Title: ZEAMMB73_Zm00001d022546 EF-hand domain-containing protein in Zea mays

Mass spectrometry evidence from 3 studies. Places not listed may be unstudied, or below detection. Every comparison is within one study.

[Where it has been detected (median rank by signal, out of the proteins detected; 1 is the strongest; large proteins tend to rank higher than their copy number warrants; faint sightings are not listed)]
root  rank 1200 of 5200 (1 study)

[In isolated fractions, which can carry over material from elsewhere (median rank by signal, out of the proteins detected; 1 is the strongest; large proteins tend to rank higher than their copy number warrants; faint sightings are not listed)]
leaf, depleted of abundant proteins  rank 110 of 2100 (1 study)

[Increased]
water stress vs well-watered, in leaves of drought-tolerant popcorn inbred line L71 (Zea mays var. everta): quantified only in tolerant stressed (n=3)

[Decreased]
drought (10 days) vs well-watered, in inbred B73, in RuBisCO-depleted leaf extracts of maize inbred B73: 1.9x (n=3)